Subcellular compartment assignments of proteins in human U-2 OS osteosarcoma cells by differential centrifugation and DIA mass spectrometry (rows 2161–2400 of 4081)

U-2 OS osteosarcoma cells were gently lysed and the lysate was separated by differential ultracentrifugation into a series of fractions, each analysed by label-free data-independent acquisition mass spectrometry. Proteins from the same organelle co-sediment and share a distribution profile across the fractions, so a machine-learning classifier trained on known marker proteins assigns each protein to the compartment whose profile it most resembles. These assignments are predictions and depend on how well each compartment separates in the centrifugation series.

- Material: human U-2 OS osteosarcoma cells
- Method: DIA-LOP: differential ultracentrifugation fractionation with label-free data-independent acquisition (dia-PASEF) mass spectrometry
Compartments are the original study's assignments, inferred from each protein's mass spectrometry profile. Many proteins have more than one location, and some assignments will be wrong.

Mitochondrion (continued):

| Gene name | Protein | Note |
| --- | --- | --- |
| NLRX1 | NLR family member X1 |  |
| NME4 | Nucleoside diphosphate kinase, mitochondrial |  |
| NME6 | Nucleoside diphosphate kinase 6 |  |
| NNT | NAD(P) transhydrogenase, mitochondrial |  |
| NOA1 | Nitric oxide-associated protein 1 |  |
| NSUN4 | 5-cytosine rRNA methyltransferase NSUN4 |  |
| NT5DC2 | 5'-nucleotidase domain-containing protein 2 | UniProt's location: cytoplasm |
| NT5DC3 | 5'-nucleotidase domain-containing protein 3 |  |
| OAT | Ornithine aminotransferase, mitochondrial |  |
| OCIAD2 | OCIA domain-containing protein 2 |  |
| OGDH | 2-oxoglutarate dehydrogenase complex component E1 |  |
| OGDHL | 2-oxoglutarate dehydrogenase-like, mitochondrial |  |
| OPA1 | Dynamin-like GTPase OPA1, mitochondrial |  |
| OPA3 | Optic atrophy 3 protein |  |
| OXA1L | Mitochondrial inner membrane protein OXA1L |  |
| OXCT1 | Succinyl-CoA:3-ketoacid coenzyme A transferase 1, mitochondrial |  |
| OXSM | 3-oxoacyl-[acyl-carrier-protein] synthase, mitochondrial |  |
| PAM16 | Mitochondrial import inner membrane translocase subunit TIM16 |  |
| PARL | Presenilin-associated rhomboid-like protein, mitochondrial |  |
| PARS2 | Probable proline--tRNA ligase, mitochondrial |  |
| PC | Pyruvate carboxylase, mitochondrial |  |
| PCCB | Propionyl-CoA carboxylase beta chain, mitochondrial |  |
| PCK2 | Phosphoenolpyruvate carboxykinase [GTP], mitochondrial |  |
| PDF | Peptide deformylase, mitochondrial |  |
| PDHA1 | Pyruvate dehydrogenase E1 component subunit alpha, somatic form, mitochondrial |  |
| PDHB | Pyruvate dehydrogenase E1 component subunit beta, mitochondrial |  |
| PDHX | Pyruvate dehydrogenase protein X component, mitochondrial |  |
| PDK1 | [Pyruvate dehydrogenase (acetyl-transferring)] kinase isozyme 1, mitochondrial |  |
| PDK3 | [Pyruvate dehydrogenase (acetyl-transferring)] kinase isozyme 3, mitochondrial |  |
| PDP1 | [Pyruvate dehydrogenase [acetyl-transferring]]-phosphatase 1, mitochondrial |  |
| PDPR | Pyruvate dehydrogenase phosphatase regulatory subunit, mitochondrial |  |
| PGAM5 | Serine/threonine-protein phosphatase PGAM5, mitochondrial |  |
| PHB1 | Prohibitin 1 |  |
| PHB2 | Prohibitin-2 |  |
| PISD | Phosphatidylserine decarboxylase proenzyme, mitochondrial |  |
| PITRM1 | Presequence protease, mitochondrial |  |
| PMPCA | Mitochondrial-processing peptidase subunit alpha |  |
| PMPCB | Mitochondrial-processing peptidase subunit beta |  |
| PNPLA4 | Patatin-like phospholipase domain-containing protein 4 |  |
| PNPT1 | Polyribonucleotide nucleotidyltransferase 1, mitochondrial |  |
| POLDIP2 | Polymerase delta-interacting protein 2 |  |
| POLG | DNA polymerase subunit gamma-1 |  |
| POLRMT | DNA-directed RNA polymerase, mitochondrial |  |
| PPIF | Peptidyl-prolyl cis-trans isomerase F, mitochondrial |  |
| PPOX | Protoporphyrinogen oxidase |  |
| PRDX3 | Thioredoxin-dependent peroxide reductase, mitochondrial |  |
| PRORP | Mitochondrial ribonuclease P catalytic subunit |  |
| PTCD1 | Pentatricopeptide repeat-containing protein 1, mitochondrial |  |
| PTCD3 | Small ribosomal subunit protein mS39 |  |
| PTGES2 | Prostaglandin E synthase 2 | UniProt's location: Golgi and cytoplasm |
| PTPMT1 | Phosphatidylglycerophosphatase and protein-tyrosine phosphatase 1 |  |
| PYCR1 | Pyrroline-5-carboxylate reductase 1, mitochondrial |  |
| PYCR2 | Pyrroline-5-carboxylate reductase 2 |  |
| RARS2 | Probable arginine--tRNA ligase, mitochondrial |  |
| RBFA | Putative ribosome-binding factor A, mitochondrial |  |
| RCC1L | RCC1-like G exchanging factor-like protein |  |
| RDH13 | Retinol dehydrogenase 13 |  |
| RMDN1 | Regulator of microtubule dynamics protein 1 | UniProt's location: cytoplasm and cytoskeleton |
| RMDN3 | Regulator of microtubule dynamics protein 3 |  |
| RMND1 | Required for meiotic nuclear division protein 1 homolog |  |
| RPUSD3 | Mitochondrial mRNA pseudouridine synthase RPUSD3 |  |
| RPUSD4 | Pseudouridylate synthase RPUSD4, mitochondrial |  |
| SAMM50 | Sorting and assembly machinery component 50 homolog |  |
| SARS2 | Serine--tRNA ligase, mitochondrial |  |
| SCO1 | Protein SCO1 homolog, mitochondrial |  |
| SCO2 | Protein SCO2 homolog, mitochondrial |  |
| SDHA | Succinate dehydrogenase [ubiquinone] flavoprotein subunit, mitochondrial |  |
| SDHAF2 | Succinate dehydrogenase assembly factor 2, mitochondrial |  |
| SDHB | Succinate dehydrogenase [ubiquinone] iron-sulfur subunit, mitochondrial |  |
| SDR39U1 | Epimerase family protein SDR39U1 |  |
| SFXN1 | Sideroflexin-1 |  |
| SFXN3 | Sideroflexin-3 |  |
| SHMT2 | Serine hydroxymethyltransferase, mitochondrial |  |
| SIRT3 | NAD-dependent protein deacetylase sirtuin-3, mitochondrial |  |
| SLC25A1 | Tricarboxylate transport protein, mitochondrial |  |
| SLC25A10 | Mitochondrial dicarboxylate carrier |  |
| SLC25A11 | Mitochondrial 2-oxoglutarate/malate carrier protein |  |
| SLC25A12 | Electrogenic aspartate/glutamate antiporter SLC25A12, mitochondrial |  |
| SLC25A13 | Electrogenic aspartate/glutamate antiporter SLC25A13, mitochondrial |  |
| SLC25A15 | Mitochondrial ornithine transporter 1 |  |
| SLC25A16 | Solute carrier family 25 member 16 |  |
| SLC25A19 | Mitochondrial thiamine pyrophosphate carrier |  |
| SLC25A22 | Mitochondrial glutamate carrier 1 |  |
| SLC25A24 | Mitochondrial adenyl nucleotide antiporter SLC25A24 |  |
| SLC25A3 | Solute carrier family 25 member 3 |  |
| SLC25A4 | ADP/ATP translocase 1 |  |
| SLC25A40 | Mitochondrial glutathione transporter SLC25A40 |  |
| SLC25A5 | ADP/ATP translocase 2 |  |
| SLIRP | SRA stem-loop-interacting RNA-binding protein, mitochondrial |  |
| SMIM12 | Small integral membrane protein 12 | UniProt's location: membrane |
| SMIM20 | Small integral membrane protein 20 |  |
| SOD2 | Superoxide dismutase [Mn], mitochondrial |  |
| SPATA20 | Spermatogenesis-associated protein 20 | UniProt's location: secreted |
| SPG7 | Mitochondrial inner membrane m-AAA protease component paraplegin |  |
| SPRYD4 | SPRY domain-containing protein 4 |  |
| SQOR | Sulfide:quinone oxidoreductase, mitochondrial |  |
| SSBP1 | Single-stranded DNA-binding protein, mitochondrial |  |
| STOML2 | Stomatin-like protein 2, mitochondrial |  |
| SUCLA2 | Succinate--CoA ligase [ADP-forming] subunit beta, mitochondrial |  |
| SUCLG1 | Succinate--CoA ligase [ADP/GDP-forming] subunit alpha, mitochondrial |  |
| SUCLG2 | Succinate--CoA ligase [GDP-forming] subunit beta, mitochondrial |  |
| SUOX | Sulfite oxidase, mitochondrial |  |
| SUPV3L1 | ATP-dependent RNA helicase SUPV3L1, mitochondrial |  |
| SURF1 | Surfeit locus protein 1 |  |
| TACO1 | Translational activator of cytochrome c oxidase 1 |  |
| TARS2 | Threonine--tRNA ligase, mitochondrial |  |
| TBRG4 | FAST kinase domain-containing protein 4 |  |
| TEFM | Transcription elongation factor, mitochondrial |  |
| TFAM | Transcription factor A, mitochondrial |  |
| TFB1M | Dimethyladenosine transferase 1, mitochondrial |  |
| TFB2M | Dimethyladenosine transferase 2, mitochondrial |  |
| THEM4 | Acyl-coenzyme A thioesterase THEM4 |  |
| THNSL1 | Threonine synthase-like 1 |  |
| TIMM13 | Mitochondrial import inner membrane translocase subunit Tim13 |  |
| TIMM21 | Mitochondrial import inner membrane translocase subunit Tim21 |  |
| TIMM23 | Mitochondrial import inner membrane translocase subunit Tim23 |  |
| TIMM44 | Mitochondrial import inner membrane translocase subunit TIM44 |  |
| TIMM50 | Mitochondrial import inner membrane translocase subunit TIM50 |  |
| TIMM9 | Mitochondrial import inner membrane translocase subunit Tim9 |  |
| TIMMDC1 | Complex I assembly factor TIMMDC1, mitochondrial |  |
| TMEM11 | Transmembrane protein 11, mitochondrial |  |
| TMEM126A | Transmembrane protein 126A |  |
| TMEM160 | Transmembrane protein 160 |  |
| TMEM177 | Transmembrane protein 177 |  |
| TMEM223 | Transmembrane protein 223 |  |
| TMEM65 | Transmembrane protein 65 |  |
| TMEM70 | Transmembrane protein 70, mitochondrial |  |
| TOMM22 | Mitochondrial import receptor subunit TOM22 homolog |  |
| TOMM40 | Mitochondrial import receptor subunit TOM40 homolog |  |
| TOMM5 | Mitochondrial import receptor subunit TOM5 homolog |  |
| TOMM70 | Mitochondrial import receptor subunit TOM70 |  |
| TRAP1 | Heat shock protein 75 kDa, mitochondrial |  |
| TRMT10C | tRNA methyltransferase 10 homolog C |  |
| TRMT61B | tRNA (adenine(58)-N(1))-methyltransferase, mitochondrial |  |
| TRMU | Mitochondrial tRNA-specific 2-thiouridylase 1 |  |
| TRUB2 | Pseudouridylate synthase TRUB2, mitochondrial |  |
| TSFM | Elongation factor Ts, mitochondrial |  |
| TST | Thiosulfate sulfurtransferase |  |
| TUFM | Elongation factor Tu, mitochondrial |  |
| TXN2 | Thioredoxin, mitochondrial |  |
| TXNRD2 | Thioredoxin reductase 2, mitochondrial |  |
| UQCC2 | Ubiquinol-cytochrome c reductase complex assembly factor 2 |  |
| UQCRC1 | Cytochrome b-c1 complex subunit 1, mitochondrial |  |
| UQCRC2 | Cytochrome b-c1 complex subunit 2, mitochondrial |  |
| UQCRFS1 | Cytochrome b-c1 complex subunit Rieske, mitochondrial |  |
| UQCRH | Cytochrome b-c1 complex subunit 6, mitochondrial |  |
| UQCRQ | Cytochrome b-c1 complex subunit 8 |  |
| VARS2 | Valine--tRNA ligase, mitochondrial |  |
| VDAC1 | Non-selective voltage-gated ion channel VDAC1 |  |
| VDAC2 | Non-selective voltage-gated ion channel VDAC2 |  |
| VDAC3 | Non-selective voltage-gated ion channel VDAC3 |  |
| VWA8 | von Willebrand factor A domain-containing protein 8 |  |
| WARS2 | Tryptophan--tRNA ligase, mitochondrial |  |
| XPNPEP3 | Xaa-Pro aminopeptidase 3 |  |
| YARS2 | Tyrosine--tRNA ligase, mitochondrial |  |
| YME1L1 | ATP-dependent zinc metalloprotease YME1L1 |  |

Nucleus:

| Symbol | Protein | Note |
| --- | --- | --- |
| AAK1 | AP2-associated protein kinase 1 | UniProt's location: cell membrane and membrane |
| AATF | Protein AATF |  |
| ABL1 | Tyrosine-protein kinase ABL1 |  |
| ABL2 | Tyrosine-protein kinase ABL2 | UniProt's location: cytoplasm and cytoskeleton |
| ABT1 | Activator of basal transcription 1 |  |
| ACIN1 | Apoptotic chromatin condensation inducer in the nucleus |  |
| ACTR3 | Actin-related protein 3 |  |
| ACTR8 | Actin-related protein 8 |  |
| ADAR | Double-stranded RNA-specific adenosine deaminase |  |
| ADD3 | Gamma-adducin | UniProt's location: cytoplasm and cytoskeleton |
| AEBP2 | Zinc finger protein AEBP2 |  |
| AFAP1 | Actin filament-associated protein 1 | UniProt's location: cytoplasm and cytoskeleton |
| AFF4 | AF4/FMR2 family member 4 |  |
| AFG2A | ATPase family gene 2 protein homolog A | UniProt's location: cytoplasm and mitochondrion |
| AFG2B | ATPase family gene 2 protein homolog B |  |
| AGO1 | Protein argonaute-1 | UniProt's location: cytoplasm and p-body |
| AGO2 | Protein argonaute-2 |  |
| AKAP10 | A-kinase anchor protein 10, mitochondrial | UniProt's location: mitochondrion and membrane |
| AKAP13 | A-kinase anchor protein 13 |  |
| AKAP17A | A-kinase anchor protein 17A |  |
| AKAP8 | A-kinase anchor protein 8 |  |
| AKAP9 | A-kinase anchor protein 9 | UniProt's location: Golgi and cytoplasm |
| ALKBH2 | DNA oxidative demethylase ALKBH2 |  |
| ALKBH3 | Alpha-ketoglutarate-dependent dioxygenase alkB homolog 3 |  |
| ALKBH5 | RNA demethylase ALKBH5 |  |
| ALPK1 | Alpha-protein kinase 1 | UniProt's location: cytoplasm and cytosol |
| ALYREF | THO complex subunit 4 |  |
| AMMECR1L | AMMECR1-like protein |  |
| AMPH | Amphiphysin | UniProt's location: cytoplasmic vesicle and secretory vesicle |
| AMZ2 | Archaemetzincin-2 |  |
| ANAPC1 | Anaphase-promoting complex subunit 1 |  |
| ANAPC10 | Anaphase-promoting complex subunit 10 |  |
| ANAPC2 | Anaphase-promoting complex subunit 2 |  |
| ANAPC4 | Anaphase-promoting complex subunit 4 |  |
| ANAPC5 | Anaphase-promoting complex subunit 5 |  |
| ANAPC7 | Anaphase-promoting complex subunit 7 |  |
| ANKHD1 | Ankyrin repeat and KH domain-containing protein 1 | UniProt's location: cytoplasm |
| ANKRD17 | Ankyrin repeat domain-containing protein 17 |  |
| ANKZF1 | tRNA endonuclease ANKZF1 | UniProt's location: cytoplasm |
| AP4S1 | AP-4 complex subunit sigma-1 | UniProt's location: Golgi |
| AP5B1 | AP-5 complex subunit beta-1 |  |
| AP5Z1 | AP-5 complex subunit zeta-1 |  |
| APC | Adenomatous polyposis coli protein | UniProt's location: cell junction and adherens junction |
| APEX1 | DNA repair nuclease/redox regulator APEX1 |  |
| APEX2 | DNA-(apurinic or apyrimidinic site) endonuclease 2 |  |
| API5 | Apoptosis inhibitor 5 |  |
| APOBEC3C | DNA dC->dU-editing enzyme APOBEC-3C |  |
| APOBEC3F | DNA dC->dU-editing enzyme APOBEC-3F | UniProt's location: cytoplasm and p-body |
| AQR | RNA helicase aquarius |  |
| ARAF | Serine/threonine-protein kinase A-Raf |  |
| ARAP1 | Arf-GAP with Rho-GAP domain, ANK repeat and PH domain-containing protein 1 | UniProt's location: cytoplasm and Golgi |
| ARAP3 | Arf-GAP with Rho-GAP domain, ANK repeat and PH domain-containing protein 3 | UniProt's location: cytoplasm and cytoskeleton |
| ARFGEF2 | Brefeldin A-inhibited guanine nucleotide-exchange protein 2 | UniProt's location: cytoplasm and membrane |
| ARGLU1 | Arginine and glutamate-rich protein 1 |  |
| ARHGAP11A | Rho GTPase-activating protein 11A |  |
| ARHGAP17 | Rho GTPase-activating protein 17 | UniProt's location: membrane and cytoplasm |
| ARHGAP21 | Rho GTPase-activating protein 21 | UniProt's location: Golgi and cell junction |
| ARHGAP23 | Rho GTPase-activating protein 23 |  |
| ARHGAP28 | Rho GTPase-activating protein 28 |  |
| ARHGAP35 | Rho GTPase-activating protein 35 |  |
| ARHGAP5 | Rho GTPase-activating protein 5 | UniProt's location: cytoplasm and cell membrane |
| ARHGEF16 | Rho guanine nucleotide exchange factor 16 | UniProt's location: cytoplasm |
| ARHGEF17 | Rho guanine nucleotide exchange factor 17 |  |
| ARHGEF18 | Rho guanine nucleotide exchange factor 18 | UniProt's location: cytoplasm and cytoskeleton |
| ARHGEF2 | Rho guanine nucleotide exchange factor 2 | UniProt's location: cytoplasm and cytoskeleton |
| ARHGEF40 | Rho guanine nucleotide exchange factor 40 | UniProt's location: cytoplasm |
| ARHGEF7 | Rho guanine nucleotide exchange factor 7 | UniProt's location: cell junction and focal adhesion |
| ARPC1B | Actin-related protein 2/3 complex subunit 1B |  |
| ARPC5L | Actin-related protein 2/3 complex subunit 5-like protein | UniProt's location: cytoplasm and cytoskeleton |
| ARRDC1 | Arrestin domain-containing protein 1 | UniProt's location: cell membrane |
| ASAP1 | Arf-GAP with SH3 domain, ANK repeat and PH domain-containing protein 1 | UniProt's location: cytoplasm and membrane |
| ASCC1 | Activating signal cointegrator 1 complex subunit 1 |  |
| ASCC3 | Activating signal cointegrator 1 complex subunit 3 |  |
| ASDURF | ASNSD1 upstream open reading frame protein | UniProt's location: cytoplasm |
| ASF1A | Histone chaperone ASF1A |  |
| ASF1B | Histone chaperone ASF1B |  |
| ASH2L | Set1/Ash2 histone methyltransferase complex subunit ASH2 |  |
| ASTE1 | Single-strand DNA endonuclease ASTE1 |  |
| ATF7IP | Activating transcription factor 7-interacting protein 1 |  |
| ATN1 | Atrophin-1 |  |
| ATR | Serine/threonine-protein kinase ATR |  |
| ATRIP | ATR-interacting protein |  |
| ATXN2 | Ataxin-2 | UniProt's location: cytoplasm |
| ATXN2L | Ataxin-2-like protein |  |